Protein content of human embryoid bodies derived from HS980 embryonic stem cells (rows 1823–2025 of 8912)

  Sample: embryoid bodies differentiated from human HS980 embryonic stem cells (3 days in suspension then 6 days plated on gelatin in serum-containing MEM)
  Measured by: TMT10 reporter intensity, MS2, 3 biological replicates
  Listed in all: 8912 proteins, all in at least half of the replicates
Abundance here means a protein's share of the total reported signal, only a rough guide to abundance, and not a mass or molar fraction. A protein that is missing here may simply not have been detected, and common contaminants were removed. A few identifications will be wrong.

  ACOX1 – Peroxisomal acyl-coenzyme A oxidase 1: 0.015%
  POGLUT3 – Protein O-glucosyltransferase 3: 0.015%
  DIAPH3 – Protein diaphanous homolog 3: 0.015%
  ELP1 – Elongator complex protein 1: 0.015%
  GFUS – GDP-L-fucose synthase: 0.015%
  TCF20 – Transcription factor 20: 0.015%
  ADRM1 – Proteasomal ubiquitin receptor ADRM1: 0.015%
  BICD2 – Protein bicaudal D homolog 2: 0.015%
  CHERP – Calcium homeostasis endoplasmic reticulum protein: 0.015%
  ZBED4 – Zinc finger BED domain-containing protein 4: 0.015%
  WDR36 – WD repeat-containing protein 36: 0.015%
  ABCC1 – Multidrug resistance-associated protein 1: 0.015%
  PARVA – Alpha-parvin: 0.015%
  NUTF2 – Nuclear transport factor 2: 0.015%
  LIN28B – Lin-28 homolog B: 0.015%
  DNAJC11 – DnaJ homolog subfamily C member 11: 0.015%
  TXLNA – Alpha-taxilin: 0.015%
  AGPS – Alkyldihydroxyacetonephosphate synthase, peroxisomal: 0.015%
  PAK1 – Serine/threonine-protein kinase PAK 1: 0.015%
  S100A6 – Protein S100-A6: 0.015%
  PELP1 – Proline-, glutamic acid- and leucine-rich protein 1: 0.015%
  TBC1D15 – TBC1 domain family member 15: 0.015%
  UFD1 – Ubiquitin recognition factor in ER-associated degradation protein 1: 0.015%
  HMOX1 – Heme oxygenase 1: 0.015%
  ATL3 – Atlastin-3: 0.015%
  TBCB – Tubulin-folding cofactor B: 0.015%
  RAP1GDS1 – Rap1 GTPase-GDP dissociation stimulator 1: 0.015%
  NOL9 – Polynucleotide 5'-hydroxyl-kinase NOL9: 0.015%
  MPHOSPH10 – U3 small nucleolar ribonucleoprotein protein MPP10: 0.015%
  PPP2CA – Serine/threonine-protein phosphatase 2A catalytic subunit alpha isoform: 0.015%
  EIF1AX – Eukaryotic translation initiation factor 1A, X-chromosomal: 0.015%
  EFHD2 – EF-hand domain-containing protein D2: 0.015%
  SDF4 – 45 kDa calcium-binding protein: 0.015%
  DNAAF5 – Dynein axonemal assembly factor 5: 0.015%
  RAB10 – Ras-related protein Rab-10: 0.015%
  SEL1L – Protein sel-1 homolog 1: 0.015%
  MPST – 3-mercaptopyruvate sulfurtransferase: 0.015%
  ACP1 – Low molecular weight phosphotyrosine protein phosphatase: 0.015%
  AK3 – GTP:AMP phosphotransferase AK3, mitochondrial: 0.015%
  RSU1 – Ras suppressor protein 1: 0.015%
  GBA1 – Lysosomal acid glucosylceramidase: 0.015%
  SPTLC1 – Serine palmitoyltransferase 1: 0.015%
  TMSB4X – Thymosin beta-4: 0.015%
  GRSF1 – G-rich sequence factor 1: 0.015%
  MCTS1 – Malignant T-cell-amplified sequence 1: 0.015%
  GMFB – Glia maturation factor beta: 0.015%
  PSMB4 – Proteasome subunit beta type-4: 0.015%
  SRSF5 – Serine/arginine-rich splicing factor 5: 0.015%
  LLGL1 – Lethal(2) giant larvae protein homolog 1: 0.015%
  ESRP2 – Epithelial splicing regulatory protein 2: 0.015%
  NUDT5 – ADP-sugar pyrophosphatase: 0.015%
  NELFB – Negative elongation factor B: 0.015%
  STAM – Signal transducing adapter molecule 1: 0.015%
  ARF6 – ADP-ribosylation factor 6: 0.015%
  METTL3 – N(6)-adenosine-methyltransferase catalytic subunit METTL3: 0.015%
  FHL2 – Four and a half LIM domains protein 2: 0.015%
  SKIC8 – Superkiller complex protein 8: 0.015%
  PPP4R1 – Serine/threonine-protein phosphatase 4 regulatory subunit 1: 0.015%
  TOMM40 – Mitochondrial import receptor subunit TOM40 homolog: 0.015%
  PUS7 – Pseudouridylate synthase 7 homolog: 0.014%
  G3BP2 – Ras GTPase-activating protein-binding protein 2: 0.014%
  IVD – Isovaleryl-CoA dehydrogenase, mitochondrial: 0.014%
  ATP6V1H – V-type proton ATPase subunit H: 0.014%
  PDHX – Pyruvate dehydrogenase protein X component, mitochondrial: 0.014%
  ZNF326 – DBIRD complex subunit ZNF326: 0.014%
  GMDS – GDP-mannose 4,6 dehydratase: 0.014%
  SMTN – Smoothelin: 0.014%
  STRN – Striatin: 0.014%
  SMARCE1 – SWI/SNF-related matrix-associated actin-dependent regulator of chromatin subfamily E member 1: 0.014%
  DNAJC10 – DnaJ homolog subfamily C member 10: 0.014%
  LARP7 – La-related protein 7: 0.014%
  SEC61A1 – Protein transport protein Sec61 subunit alpha isoform 1: 0.014%
  CRABP1 – Cellular retinoic acid-binding protein 1: 0.014%
  CTTNBP2NL – CTTNBP2 N-terminal-like protein: 0.014%
  COTL1 – Coactosin-like protein: 0.014%
  GTF2F1 – General transcription factor IIF subunit 1: 0.014%
  CD9 – CD9 antigen: 0.014%
  CAMK2D – Calcium/calmodulin-dependent protein kinase type II subunit delta: 0.014%
  VCAN – Versican core protein: 0.014%
  SDAD1 – Protein SDA1 homolog: 0.014%
  MGA – MAX gene-associated protein: 0.014%
  SMAP – Small acidic protein: 0.014%
  KIFBP – KIF-binding protein: 0.014%
  JMJD1C – Probable JmjC domain-containing histone demethylation protein 2C: 0.014%
  CSNK2B – Casein kinase II subunit beta: 0.014%
  FABP3 – Fatty acid-binding protein, heart: 0.014%
  AKR7A2 – Aflatoxin B1 aldehyde reductase member 2: 0.014%
  DLGAP4 – Disks large-associated protein 4: 0.014%
  ZFYVE16 – Zinc finger FYVE domain-containing protein 16: 0.014%
  ZRANB2 – Zinc finger Ran-binding domain-containing protein 2: 0.014%
  GATD3 – Glutamine amidotransferase-like class 1 domain-containing protein 3, mitochondrial: 0.014%
  AP2A2 – AP-2 complex subunit alpha-2: 0.014%
  SMARCD1 – SWI/SNF-related matrix-associated actin-dependent regulator of chromatin subfamily D member 1: 0.014%
  SEC24D – Protein transport protein Sec24D: 0.014%
  RELCH – RAB11-binding protein RELCH: 0.014%
  CORO7-PAM16 – Coronin: 0.014%
  CBX3 – Chromobox protein homolog 3: 0.014%
  PLOD3 – Multifunctional procollagen lysine hydroxylase and glycosyltransferase LH3: 0.014%
  RBM6 – RNA-binding protein 6: 0.014%
  DHCR24 – Delta(24)-sterol reductase: 0.014%
  GLMN – Glomulin: 0.014%
  AHCYL1 – S-adenosylhomocysteine hydrolase-like protein 1: 0.014%
  NUDT21 – Cleavage and polyadenylation specificity factor subunit 5: 0.014%
  CRNKL1 – Crooked neck-like protein 1: 0.014%
  SCAF8 – SR-related and CTD-associated factor 8: 0.014%
  CAVIN1 – Caveolae-associated protein 1: 0.014%
  CAP2 – Adenylyl cyclase-associated protein 2: 0.014%
  P3H1 – Prolyl 3-hydroxylase 1: 0.014%
  RPL35 – Large ribosomal subunit protein uL29: 0.014%
  SCYL1 – N-terminal kinase-like protein: 0.014%
  UBFD1 – Ubiquitin domain-containing protein UBFD1: 0.014%
  A0A1W2PRB8 – Cofactor required for Sp1 transcriptional activation subunit 6: 0.014%
  PTPN6 – Tyrosine-protein phosphatase non-receptor type 6: 0.014%
  HGS – Hepatocyte growth factor-regulated tyrosine kinase substrate: 0.014%
  GORASP2 – Golgi reassembly-stacking protein 2: 0.014%
  DHX57 – Putative ATP-dependent RNA helicase DHX57: 0.014%
  RBM22 – Pre-mRNA-splicing factor RBM22: 0.014%
  CRKL – Crk-like protein: 0.014%
  AHCYL2 – Adenosylhomocysteinase 3: 0.014%
  RPF2 – Ribosome production factor 2 homolog: 0.014%
  SMARCA2 – SWI/SNF-related matrix-associated actin-dependent regulator of chromatin subfamily A member 2: 0.014%
  PALS2 – Protein PALS2: 0.014%
  PIN4 – Peptidyl-prolyl cis-trans isomerase NIMA-interacting 4: 0.014%
  IFT27 – Intraflagellar transport protein 27 homolog: 0.014%
  THUMPD3 – tRNA (guanine(6)-N(2))-methyltransferase THUMP3: 0.014%
  YKT6 – Synaptobrevin homolog YKT6: 0.014%
  TGM2 – Protein-glutamine gamma-glutamyltransferase 2: 0.014%
  CAPZA2 – F-actin-capping protein subunit alpha-2: 0.014%
  ALCAM – CD166 antigen: 0.014%
  PSMD5 – 26S proteasome non-ATPase regulatory subunit 5: 0.014%
  CLU – Clusterin: 0.014%
  GSTM2 – Glutathione S-transferase Mu 2: 0.014%
  TBC1D1 – TBC1 domain family member 1: 0.014%
  CRYZ – Quinone oxidoreductase: 0.014%
  TIPRL – TIP41-like protein: 0.014%
  HTT – Huntingtin: 0.014%
  SETDB1 – Histone-lysine N-methyltransferase SETDB1: 0.014%
  PPWD1 – Peptidylprolyl isomerase domain and WD repeat-containing protein 1: 0.014%
  RPL27 – Large ribosomal subunit protein eL27: 0.014%
  HMOX2 – Heme oxygenase 2: 0.014%
  ZMYM4 – Zinc finger MYM-type protein 4: 0.014%
  COPS5 – COP9 signalosome complex subunit 5: 0.014%
  NOL10 – Nucleolar protein 10: 0.014%
  PAK1IP1 – p21-activated protein kinase-interacting protein 1: 0.014%
  NIFK – MKI67 FHA domain-interacting nucleolar phosphoprotein: 0.014%
  ZC3H7B – Zinc finger CCCH domain-containing protein 7B: 0.014%
  DDX20 – Probable ATP-dependent RNA helicase DDX20: 0.014%
  RAB9A – Ras-related protein Rab-9A: 0.014%
  HMGA1 – High mobility group protein HMG-I/HMG-Y: 0.014%
  ACAP2 – Arf-GAP with coiled-coil, ANK repeat and PH domain-containing protein 2: 0.014%
  NOC3L – Nucleolar complex protein 3 homolog: 0.014%
  PARD3 – Partitioning defective 3 homolog: 0.014%
  PPT1 – Palmitoyl-protein thioesterase 1: 0.014%
  MAPK1 – Mitogen-activated protein kinase 1: 0.014%
  NQO1 – NAD(P)H dehydrogenase [quinone] 1: 0.014%
  SLC25A6 – ADP/ATP translocase 3: 0.014%
  DCPS – m7GpppX diphosphatase: 0.014%
  RPL31 – Large ribosomal subunit protein eL31: 0.014%
  DNAJC2 – DnaJ homolog subfamily C member 2: 0.014%
  TRNT1 – CCA tRNA nucleotidyltransferase 1, mitochondrial: 0.014%
  MAP7D3 – MAP7 domain-containing protein 3: 0.014%
  RANBP3 – Ran-binding protein 3: 0.014%
  GTF3C2 – General transcription factor 3C polypeptide 2: 0.014%
  EIF4A2 – Eukaryotic initiation factor 4A-II: 0.014%
  ATF7IP – Activating transcription factor 7-interacting protein 1: 0.014%
  GPX4 – Phospholipid hydroperoxide glutathione peroxidase GPX4: 0.014%
  DCUN1D1 – DCN1-like protein 1: 0.014%
  LYPLAL1 – Lysophospholipase-like protein 1: 0.014%
  NCOR2 – Nuclear receptor corepressor 2: 0.014%
  HPRT1 – Hypoxanthine-guanine phosphoribosyltransferase: 0.014%
  RNF214 – RING finger protein 214: 0.014%
  ERAP1 – Endoplasmic reticulum aminopeptidase 1: 0.014%
  ARHGAP5 – Rho GTPase-activating protein 5: 0.014%
  RAB25 – Ras-related protein Rab-25: 0.014%
  VPS45 – Vacuolar protein sorting-associated protein 45: 0.014%
  DHX16 – Pre-mRNA-splicing factor ATP-dependent RNA helicase DHX16: 0.014%
  CA2 – Carbonic anhydrase 2: 0.014%
  VPS4A – Vacuolar protein sorting-associated protein 4A: 0.014%
  TWF1 – Twinfilin-1: 0.014%
  CHD2 – Chromodomain-helicase-DNA-binding protein 2: 0.014%
  ASAH1 – Acid ceramidase: 0.014%
  NPTN – Neuroplastin: 0.014%
  NARS2 – Asparaginyl-tRNA synthetase: 0.014%
  CDK5RAP3 – CDK5 regulatory subunit-associated protein 3: 0.014%
  LGALS3 – Galectin-3: 0.014%
  PAF1 – RNA polymerase II-associated factor 1 homolog: 0.014%
  NID2 – Nidogen-2: 0.014%
  ABCB7 – Iron-sulfur clusters transporter ABCB7, mitochondrial: 0.014%
  STOML2 – Stomatin-like protein 2, mitochondrial: 0.014%
  GLYR1 – Cytokine-like nuclear factor N-PAC: 0.014%
  POLR3A – DNA-directed RNA polymerase III subunit RPC1: 0.014%
  KRR1 – KRR1 small subunit processome component homolog: 0.014%
  STAMBP – STAM-binding protein: 0.014%
  TPP1 – Tripeptidyl-peptidase 1: 0.013%
  INTS3 – Integrator complex subunit 3: 0.013%
  PRKAR1A – cAMP-dependent protein kinase type I-alpha regulatory subunit: 0.013%
  TXNDC17 – Thioredoxin domain-containing protein 17: 0.013%
  ASAP1 – Arf-GAP with SH3 domain, ANK repeat and PH domain-containing protein 1: 0.013%
  DAZAP1 – DAZ-associated protein 1: 0.013%
  VPS33A – Vacuolar protein sorting-associated protein 33A: 0.013%
  ACOT1 – Acyl-coenzyme A thioesterase 1: 0.013%
  PHKB – Phosphorylase b kinase regulatory subunit beta: 0.013%
  PCYT1A – Choline-phosphate cytidylyltransferase A: 0.013%